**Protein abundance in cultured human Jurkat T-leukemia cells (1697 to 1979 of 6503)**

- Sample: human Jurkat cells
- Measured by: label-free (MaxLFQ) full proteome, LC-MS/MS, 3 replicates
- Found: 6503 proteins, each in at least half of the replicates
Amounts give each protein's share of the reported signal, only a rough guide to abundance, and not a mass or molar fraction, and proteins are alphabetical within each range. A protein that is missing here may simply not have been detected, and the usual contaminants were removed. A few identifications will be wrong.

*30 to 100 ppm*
{"gene name": "ACAA2", "protein": "3-ketoacyl-CoA thiolase, mitochondrial"}
{"gene name": "ACADS", "protein": "Short-chain specific acyl-CoA dehydrogenase, mitochondrial"}
{"gene name": "ADAM10", "protein": "Disintegrin and metalloproteinase domain-containing protein 10"}
{"gene name": "ADD2", "protein": "Beta-adducin"}
{"gene name": "ADK", "protein": "Adenosine kinase"}
{"gene name": "AKAP9", "protein": "A-kinase anchor protein 9"}
{"gene name": "ALDH16A1", "protein": "Aldehyde dehydrogenase family 16 member A1"}
{"gene name": "ANAPC7", "protein": "Anaphase-promoting complex subunit 7"}
{"gene name": "ANKFY1", "protein": "Rabankyrin-5"}
{"gene name": "ARF5", "protein": "ADP-ribosylation factor 5"}
{"gene name": "ARGLU1", "protein": "Arginine and glutamate-rich protein 1"}
{"gene name": "ARL3", "protein": "ADP-ribosylation factor-like protein 3"}
{"gene name": "ARMT1", "protein": "Damage-control phosphatase ARMT1"}
{"gene name": "ARRB2", "protein": "Beta-arrestin-2"}
{"gene name": "ASS1", "protein": "Argininosuccinate synthase"}
{"gene name": "ATP13A1", "protein": "Endoplasmic reticulum transmembrane helix translocase"}
{"gene name": "ATP5MK", "protein": "ATP synthase F(0) complex subunit k, mitochondrial"}
{"gene name": "ATP6V1G1", "protein": "V-type proton ATPase subunit G 1"}
{"gene name": "ATXN2", "protein": "Ataxin-2"}
{"gene name": "BCAT2", "protein": "Branched-chain-amino-acid aminotransferase, mitochondrial"}
{"gene name": "BCL11B", "protein": "B-cell lymphoma/leukemia 11B"}
{"gene name": "BMS1", "protein": "Ribosome biogenesis protein BMS1 homolog"}
{"gene name": "BRD4", "protein": "Bromodomain-containing protein 4"}
{"gene name": "CASP6", "protein": "Caspase-6"}
{"gene name": "CCDC12", "protein": "Coiled-coil domain-containing protein 12"}
{"gene name": "CCDC6", "protein": "Coiled-coil domain-containing protein 6"}
{"gene name": "CCNT1", "protein": "Cyclin-T1"}
{"gene name": "CDK5", "protein": "Cyclin-dependent kinase 5"}
{"gene name": "CENPF", "protein": "Centromere protein F"}
{"gene name": "CFAP20", "protein": "Cilia- and flagella-associated protein 20"}
{"gene name": "CHCHD4", "protein": "Mitochondrial intermembrane space import and assembly protein 40"}
{"gene name": "CHD1L", "protein": "Chromodomain-helicase-DNA-binding protein 1-like"}
{"gene name": "CISD2", "protein": "CDGSH iron-sulfur domain-containing protein 2"}
{"gene name": "CMAS", "protein": "N-acylneuraminate cytidylyltransferase"}
{"gene name": "COMMD2", "protein": "COMM domain-containing protein 2"}
{"gene name": "COPG2", "protein": "Coatomer subunit gamma-2"}
{"gene name": "COPS6", "protein": "COP9 signalosome complex subunit 6"}
{"gene name": "CPNE3", "protein": "Copine-3"}
{"gene name": "CPPED1", "protein": "Serine/threonine-protein phosphatase CPPED1"}
{"gene name": "CPSF1", "protein": "Cleavage and polyadenylation specificity factor subunit 1"}
{"gene name": "CRNKL1", "protein": "Crooked neck-like protein 1"}
{"gene name": "CSRP1", "protein": "Cysteine and glycine-rich protein 1"}
{"gene name": "CTNNBL1", "protein": "Beta-catenin-like protein 1"}
{"gene name": "CUL1", "protein": "Cullin-1"}
{"gene name": "CUL5", "protein": "Cullin-5"}
{"gene name": "CWC22", "protein": "Pre-mRNA-splicing factor CWC22 homolog"}
{"gene name": "CYC1", "protein": "Cytochrome c1, heme protein, mitochondrial"}
{"gene name": "DAD1", "protein": "Dolichyl-diphosphooligosaccharide--protein glycosyltransferase subunit DAD1"}
{"gene name": "DCAF7", "protein": "DDB1- and CUL4-associated factor 7"}
{"gene name": "DCTN3", "protein": "Dynactin subunit 3"}
{"gene name": "DDI2", "protein": "Protein DDI1 homolog 2"}
{"gene name": "DDX41", "protein": "Probable ATP-dependent RNA helicase DDX41"}
{"gene name": "DDX47", "protein": "Probable ATP-dependent RNA helicase DDX47"}
{"gene name": "DDX54", "protein": "ATP-dependent RNA helicase DDX54"}
{"gene name": "DDX56", "protein": "Probable ATP-dependent RNA helicase DDX56"}
{"gene name": "DECR1", "protein": "2,4-dienoyl-CoA reductase [(3E)-enoyl-CoA-producing], mitochondrial"}
{"gene name": "DFFA", "protein": "DNA fragmentation factor subunit alpha"}
{"gene name": "DHFR", "protein": "Dihydrofolate reductase"}
{"gene name": "DHRS4", "protein": "Dehydrogenase/reductase SDR family member 4"}
{"gene name": "DHX30", "protein": "ATP-dependent RNA helicase DHX30"}
{"gene name": "DHX36", "protein": "ATP-dependent DNA/RNA helicase DHX36"}
{"gene name": "DIMT1", "protein": "Dimethyladenosine transferase"}
{"gene name": "DNAAF5", "protein": "Dynein axonemal assembly factor 5"}
{"gene name": "DNAJC11", "protein": "DnaJ homolog subfamily C member 11"}
{"gene name": "DNAJC13", "protein": "DnaJ homolog subfamily C member 13"}
{"gene name": "DNPEP", "protein": "Aspartyl aminopeptidase"}
{"gene name": "DNTTIP2", "protein": "Deoxynucleotidyltransferase terminal-interacting protein 2"}
{"gene name": "DPY30", "protein": "Protein dpy-30 homolog"}
{"gene name": "DRAP1", "protein": "Dr1-associated corepressor"}
{"gene name": "ECHDC1", "protein": "Ethylmalonyl-CoA decarboxylase"}
{"gene name": "EDC3", "protein": "Enhancer of mRNA-decapping protein 3"}
{"gene name": "EFL1", "protein": "Elongation factor-like GTPase 1"}
{"gene name": "ELP1", "protein": "Elongator complex protein 1"}
{"gene name": "EPS15L1", "protein": "Epidermal growth factor receptor substrate 15-like 1"}
{"gene name": "ETHE1", "protein": "Persulfide dioxygenase ETHE1, mitochondrial"}
{"gene name": "EXOSC4", "protein": "Exosome complex component RRP41"}
{"gene name": "FAF1", "protein": "FAS-associated factor 1"}
{"gene name": "FAF2", "protein": "FAS-associated factor 2"}
{"gene name": "FAH", "protein": "Fumarylacetoacetase"}
{"gene name": "FAHD2A", "protein": "Oxaloacetate tautomerase FAHD2A, mitochondrial"}
{"gene name": "FAM50A", "protein": "Protein FAM50A"}
{"gene name": "FKBP2", "protein": "Peptidyl-prolyl cis-trans isomerase FKBP2"}
{"gene name": "FYB1", "protein": "FYN-binding protein 1"}
{"gene name": "GABARAPL2", "protein": "Gamma-aminobutyric acid receptor-associated protein-like 2"}
{"gene name": "GABPA", "protein": "GA-binding protein alpha chain"}
{"gene name": "GBF1", "protein": "Golgi-specific brefeldin A-resistance guanine nucleotide exchange factor 1"}
{"gene name": "GCLM", "protein": "Glutamate--cysteine ligase regulatory subunit"}
{"gene name": "GEMIN4", "protein": "Gem-associated protein 4"}
{"gene name": "GFUS", "protein": "GDP-L-fucose synthase"}
{"gene name": "GIGYF2", "protein": "GRB10-interacting GYF protein 2"}
{"gene name": "GIT2", "protein": "ARF GTPase-activating protein GIT2"}
{"gene name": "GLMN", "protein": "Glomulin"}
{"gene name": "GLRX", "protein": "Glutaredoxin-1"}
{"gene name": "GLRX5", "protein": "Glutaredoxin-related protein 5, mitochondrial"}
{"gene name": "GLYR1", "protein": "Cytokine-like nuclear factor N-PAC"}
{"gene name": "GNAI3", "protein": "Guanine nucleotide-binding protein G(i) subunit alpha-3"}
{"gene name": "GNAS", "protein": "Guanine nucleotide-binding protein G(s) subunit alpha isoforms short"}
{"gene name": "GNG5", "protein": "Guanine nucleotide-binding protein G(I)/G(S)/G(O) subunit gamma-5"}
{"gene name": "GOLGA3", "protein": "Golgin subfamily A member 3"}
{"gene name": "GRHPR", "protein": "Glyoxylate reductase/hydroxypyruvate reductase"}
{"gene name": "GRIPAP1", "protein": "GRIP1-associated protein 1"}
{"gene name": "GRWD1", "protein": "Glutamate-rich WD repeat-containing protein 1"}
{"gene name": "GSTK1", "protein": "Glutathione S-transferase kappa 1"}
{"gene name": "GSTM2", "protein": "Glutathione S-transferase Mu 2"}
{"gene name": "GTF2F1", "protein": "General transcription factor IIF subunit 1"}
{"gene name": "GTF3C4", "protein": "General transcription factor 3C polypeptide 4"}
{"gene name": "GTF3C5", "protein": "General transcription factor 3C polypeptide 5"}
{"gene name": "HEBP2", "protein": "Heme-binding protein 2"}
{"gene name": "HEXA", "protein": "Beta-hexosaminidase subunit alpha"}
{"gene name": "HIP1R", "protein": "Huntingtin-interacting protein 1-related protein"}
{"gene name": "HIRIP3", "protein": "HIRA-interacting protein 3"}
{"gene name": "HSD17B11", "protein": "Estradiol 17-beta-dehydrogenase 11"}
{"gene name": "HSD17B7", "protein": "3-keto-steroid reductase/17-beta-hydroxysteroid dehydrogenase 7"}
{"gene name": "HSDL2", "protein": "Hydroxysteroid dehydrogenase-like protein 2"}
{"gene name": "ILVBL", "protein": "2-hydroxyacyl-CoA lyase 2"}
{"gene name": "ISOC1", "protein": "Isochorismatase domain-containing protein 1"}
{"gene name": "JAM3", "protein": "Junctional adhesion molecule C"}
{"gene name": "JPT2", "protein": "Jupiter microtubule associated homolog 2"}
{"gene name": "KNTC1", "protein": "Kinetochore-associated protein 1"}
{"gene name": "KYAT3", "protein": "Kynurenine--oxoglutarate transaminase 3"}
{"gene name": "LARP7", "protein": "La-related protein 7"}
{"gene name": "LARS2", "protein": "Leucine--tRNA ligase, mitochondrial"}
{"gene name": "LPXN", "protein": "Leupaxin"}
{"gene name": "MDC1", "protein": "Mediator of DNA damage checkpoint protein 1"}
{"gene name": "MGMT", "protein": "Methylated-DNA--protein-cysteine methyltransferase"}
{"gene name": "MIA3", "protein": "Transport and Golgi organization protein 1 homolog"}
{"gene name": "MLH1", "protein": "DNA mismatch repair protein Mlh1"}
{"gene name": "MOGS", "protein": "Mannosyl-oligosaccharide glucosidase"}
{"gene name": "MORF4L1", "protein": "Mortality factor 4-like protein 1"}
{"gene name": "MRPS22", "protein": "Small ribosomal subunit protein mS22"}
{"gene name": "MRPS27", "protein": "Small ribosomal subunit protein mS27"}
{"gene name": "MRPS5", "protein": "Small ribosomal subunit protein uS5m"}
{"gene name": "MTPAP", "protein": "Poly(A) RNA polymerase, mitochondrial"}
{"gene name": "MTX1", "protein": "Metaxin-1"}
{"gene name": "MYCBP", "protein": "c-Myc-binding protein"}
{"gene name": "MYDGF", "protein": "Myeloid-derived growth factor"}
{"gene name": "NAGK", "protein": "N-acetyl-D-glucosamine kinase"}
{"gene name": "NCBP2", "protein": "Nuclear cap-binding protein subunit 2"}
{"gene name": "NCOA5", "protein": "Nuclear receptor coactivator 5"}
{"gene name": "NDC80", "protein": "Kinetochore protein NDC80 homolog"}
{"gene name": "NDUFA5", "protein": "NADH dehydrogenase [ubiquinone] 1 alpha subcomplex subunit 5"}
{"gene name": "NDUFA6", "protein": "NADH dehydrogenase [ubiquinone] 1 alpha subcomplex subunit 6"}
{"gene name": "NDUFB10", "protein": "NADH dehydrogenase [ubiquinone] 1 beta subcomplex subunit 10"}
{"gene name": "NDUFS2", "protein": "NADH dehydrogenase [ubiquinone] iron-sulfur protein 2, mitochondrial"}
{"gene name": "NDUFV1", "protein": "NADH dehydrogenase [ubiquinone] flavoprotein 1, mitochondrial"}
{"gene name": "NDUFV2", "protein": "NADH dehydrogenase [ubiquinone] flavoprotein 2, mitochondrial"}
{"gene name": "NELFA", "protein": "Negative elongation factor A"}
{"gene name": "NELFB", "protein": "Negative elongation factor B"}
{"gene name": "NIPBL", "protein": "Nipped-B-like protein"}
{"gene name": "NIPSNAP3A", "protein": "Protein NipSnap homolog 3A"}
{"gene name": "NLE1", "protein": "Notchless protein homolog 1"}
{"gene name": "NOB1", "protein": "RNA-binding protein NOB1"}
{"gene name": "NTPCR", "protein": "Cancer-related nucleoside-triphosphatase"}
{"gene name": "NUFIP2", "protein": "FMR1-interacting protein NUFIP2"}
{"gene name": "NUP107", "protein": "Nuclear pore complex protein Nup107"}
{"gene name": "NUP160", "protein": "Nuclear pore complex protein Nup160"}
{"gene name": "NUP85", "protein": "Nuclear pore complex protein Nup85"}
{"gene name": "OCIAD1", "protein": "OCIA domain-containing protein 1"}
{"gene name": "OCIAD2", "protein": "OCIA domain-containing protein 2"}
{"gene name": "OPA1", "protein": "Dynamin-like GTPase OPA1, mitochondrial"}
{"gene name": "OSTF1", "protein": "Osteoclast-stimulating factor 1"}
{"gene name": "PDCL3", "protein": "Phosducin-like protein 3"}
{"gene name": "PDIA5", "protein": "Protein disulfide-isomerase A5"}
{"gene name": "PFDN4", "protein": "Prefoldin subunit 4"}
{"gene name": "PICALM", "protein": "Phosphatidylinositol-binding clathrin assembly protein"}
{"gene name": "PIP4K2B", "protein": "Phosphatidylinositol 5-phosphate 4-kinase type-2 beta"}
{"gene name": "PML", "protein": "Protein PML"}
{"gene name": "POLD3", "protein": "DNA polymerase delta subunit 3"}
{"gene name": "POLDIP2", "protein": "Polymerase delta-interacting protein 2"}
{"gene name": "POLR1C", "protein": "DNA-directed RNA polymerases I and III subunit RPAC1"}
{"gene name": "POLR1E", "protein": "DNA-directed RNA polymerase I subunit RPA49"}
{"gene name": "POR", "protein": "NADPH--cytochrome P450 reductase"}
{"gene name": "PPAN", "protein": "Suppressor of SWI4 1 homolog"}
{"gene name": "PPCS", "protein": "Phosphopantothenate--cysteine ligase"}
{"gene name": "PPIE", "protein": "Peptidyl-prolyl cis-trans isomerase E"}
{"gene name": "PPIF", "protein": "Peptidyl-prolyl cis-trans isomerase F, mitochondrial"}
{"gene name": "PPM1A", "protein": "Protein phosphatase 1A"}
{"gene name": "PPP3CA", "protein": "Protein phosphatase 3 catalytic subunit alpha"}
{"gene name": "PPP4R2", "protein": "Serine/threonine-protein phosphatase 4 regulatory subunit 2"}
{"gene name": "PPT1", "protein": "Palmitoyl-protein thioesterase 1"}
{"gene name": "PPWD1", "protein": "Peptidylprolyl isomerase domain and WD repeat-containing protein 1"}
{"gene name": "PREB", "protein": "Guanine nucleotide-exchange factor SEC12"}
{"gene name": "PRKRA", "protein": "Interferon-inducible double-stranded RNA-dependent protein kinase activator A"}
{"gene name": "PRPF38A", "protein": "Pre-mRNA-splicing factor 38A"}
{"gene name": "PRPF38B", "protein": "Pre-mRNA-splicing factor 38B"}
{"gene name": "PTCD3", "protein": "Small ribosomal subunit protein mS39"}
{"gene name": "PTER", "protein": "N-acetyltaurine hydrolase"}
{"gene name": "PTGES2", "protein": "Prostaglandin E synthase 2"}
{"gene name": "PTPN23", "protein": "Tyrosine-protein phosphatase non-receptor type 23"}
{"gene name": "PTRH2", "protein": "Peptidyl-tRNA hydrolase 2, mitochondrial"}
{"gene name": "PUS7", "protein": "Pseudouridylate synthase 7 homolog"}
{"gene name": "PWP2", "protein": "Periodic tryptophan protein 2 homolog"}
{"gene name": "QDPR", "protein": "Dihydropteridine reductase"}
{"gene name": "RAB1B", "protein": "Ras-related protein Rab-1B"}
{"gene name": "RABGGTA", "protein": "Geranylgeranyl transferase type-2 subunit alpha"}
{"gene name": "RAD21", "protein": "Double-strand-break repair protein rad21 homolog"}
{"gene name": "RAD50", "protein": "DNA repair protein RAD50"}
{"gene name": "RASAL3", "protein": "RAS protein activator like-3"}
{"gene name": "RBBP6", "protein": "E3 ubiquitin-protein ligase RBBP6"}
{"gene name": "RBM15", "protein": "RNA-binding protein 15"}
{"gene name": "RBM34", "protein": "RNA-binding protein 34"}
{"gene name": "RDX", "protein": "Radixin"}
{"gene name": "REPS1", "protein": "RalBP1-associated Eps domain-containing protein 1"}
{"gene name": "RHEB", "protein": "GTP-binding protein Rheb"}
{"gene name": "RNASEH2C", "protein": "Ribonuclease H2 subunit C"}
{"gene name": "RPAP3", "protein": "RNA polymerase II-associated protein 3"}
{"gene name": "RPS6KA1", "protein": "Ribosomal protein S6 kinase alpha-1"}
{"gene name": "RSU1", "protein": "Ras suppressor protein 1"}
{"gene name": "RTCA", "protein": "RNA 3'-terminal phosphate cyclase"}
{"gene name": "RUFY1", "protein": "RUN and FYVE domain-containing protein 1"}
{"gene name": "S100A10", "protein": "Protein S100-A10"}
{"gene name": "SCML2", "protein": "Sex comb on midleg-like protein 2"}
{"gene name": "SDF2L1", "protein": "Stromal cell-derived factor 2-like protein 1"}
{"gene name": "SEC16A", "protein": "Protein transport protein Sec16A"}
{"gene name": "SEC23A", "protein": "Protein transport protein Sec23A"}
{"gene name": "SEC61B", "protein": "Protein transport protein Sec61 subunit beta"}
{"gene name": "SEC63", "protein": "Translocation protein SEC63 homolog"}
{"gene name": "SERPINB8", "protein": "Serpin B8"}
{"gene name": "SFXN3", "protein": "Sideroflexin-3"}
{"gene name": "SH3GLB1", "protein": "Endophilin-B1"}
{"gene name": "SH3KBP1", "protein": "SH3 domain-containing kinase-binding protein 1"}
{"gene name": "SIN3A", "protein": "Paired amphipathic helix protein Sin3a"}
{"gene name": "SMAP", "protein": "Small acidic protein"}
{"gene name": "SMC5", "protein": "Structural maintenance of chromosomes protein 5"}
{"gene name": "SPAG9", "protein": "C-Jun-amino-terminal kinase-interacting protein 4"}
{"gene name": "SPCS2", "protein": "Signal peptidase complex subunit 2"}
{"gene name": "SPN", "protein": "Leukosialin"}
{"gene name": "SQOR", "protein": "Sulfide:quinone oxidoreductase, mitochondrial"}
{"gene name": "SRSF4", "protein": "Serine/arginine-rich splicing factor 4"}
{"gene name": "SSR1", "protein": "Translocon-associated protein subunit alpha"}
{"gene name": "STAM", "protein": "Signal transducing adapter molecule 1"}
{"gene name": "STAU1", "protein": "Double-stranded RNA-binding protein Staufen homolog 1"}
{"gene name": "STAU2", "protein": "Double-stranded RNA-binding protein Staufen homolog 2"}
{"gene name": "STIM1", "protein": "Stromal interaction molecule 1"}
{"gene name": "STUB1", "protein": "E3 ubiquitin-protein ligase CHIP"}
{"gene name": "STX7", "protein": "Syntaxin-7"}
{"gene name": "STXBP1", "protein": "Syntaxin-binding protein 1"}
{"gene name": "SURF6", "protein": "Surfeit locus protein 6"}
{"gene name": "SYAP1", "protein": "Synapse-associated protein 1"}
{"gene name": "TACC3", "protein": "Transforming acidic coiled-coil-containing protein 3"}
{"gene name": "TBC1D5", "protein": "TBC1 domain family member 5"}
{"gene name": "TBRG4", "protein": "FAST kinase domain-containing protein 4"}
{"gene name": "TCF12", "protein": "Transcription factor 12"}
{"gene name": "TICAM2/TMED7", "protein": "TIR domain-containing adapter molecule 2"}
{"gene name": "TIMM10", "protein": "Mitochondrial import inner membrane translocase subunit Tim10"}
{"gene name": "TIMM8B", "protein": "Mitochondrial import inner membrane translocase subunit Tim8 B"}
{"gene name": "TLE3", "protein": "Transducin-like enhancer protein 3"}
{"gene name": "TM9SF3", "protein": "Transmembrane 9 superfamily member 3"}
{"gene name": "TMEM43", "protein": "Transmembrane protein 43"}
{"gene name": "TMX2", "protein": "Thioredoxin-related transmembrane protein 2"}
{"gene name": "TOMM34", "protein": "Mitochondrial import receptor subunit TOM34"}
{"gene name": "TP53BP1", "protein": "TP53-binding protein 1"}
{"gene name": "TRIP12", "protein": "E3 ubiquitin-protein ligase TRIP12"}
{"gene name": "TRMT1L", "protein": "tRNA (guanine(27)-N(2))-dimethyltransferase"}
{"gene name": "TRMT6", "protein": "tRNA (adenine(58)-N(1))-methyltransferase non-catalytic subunit TRM6"}
{"gene name": "TSFM", "protein": "Elongation factor Ts, mitochondrial"}
{"gene name": "TSR1", "protein": "Pre-rRNA-processing protein TSR1 homolog"}
{"gene name": "TUBA1C", "protein": "Tubulin alpha-1C chain"}
{"gene name": "TUBB4A", "protein": "Tubulin beta-4A chain"}
{"gene name": "TXLNG", "protein": "Gamma-taxilin"}
{"gene name": "UBAP2", "protein": "Ubiquitin-associated protein 2"}
{"gene name": "UBE2K", "protein": "Ubiquitin-conjugating enzyme E2 K"}
{"gene name": "UBL5", "protein": "Ubiquitin-like protein 5"}
{"gene name": "UBLCP1", "protein": "Ubiquitin-like domain-containing CTD phosphatase 1"}
{"gene name": "UQCRB", "protein": "Cytochrome b-c1 complex subunit 7"}
{"gene name": "UQCRQ", "protein": "Cytochrome b-c1 complex subunit 8"}
{"gene name": "UTP14A", "protein": "U3 small nucleolar RNA-associated protein 14 homolog A"}
{"gene name": "UTP15", "protein": "U3 small nucleolar RNA-associated protein 15 homolog"}
{"gene name": "UTP6", "protein": "U3 small nucleolar RNA-associated protein 6 homolog"}
{"gene name": "VASP", "protein": "Vasodilator-stimulated phosphoprotein"}
{"gene name": "VIRMA", "protein": "Protein virilizer homolog"}
{"gene name": "VPS4B", "protein": "Vacuolar protein sorting-associated protein 4B"}
{"gene name": "WBP2", "protein": "WW domain-binding protein 2"}
{"gene name": "WDR18", "protein": "WD repeat-containing protein 18"}
{"gene name": "WDR48", "protein": "WD repeat-containing protein 48"}
{"gene name": "WDR70", "protein": "WD repeat-containing protein 70"}
{"gene name": "WNK1", "protein": "Serine/threonine-protein kinase WNK1"}
{"gene name": "WRNIP1", "protein": "ATPase WRNIP1"}
{"gene name": "WTAP", "protein": "Pre-mRNA-splicing regulator WTAP"}
{"gene name": "YKT6", "protein": "Synaptobrevin homolog YKT6"}
{"gene name": "YTHDF3", "protein": "YTH domain-containing family protein 3"}
{"gene name": "ZC3H6", "protein": "Zinc finger CCCH domain-containing protein 6"}
{"gene name": "ZFR", "protein": "Zinc finger RNA-binding protein"}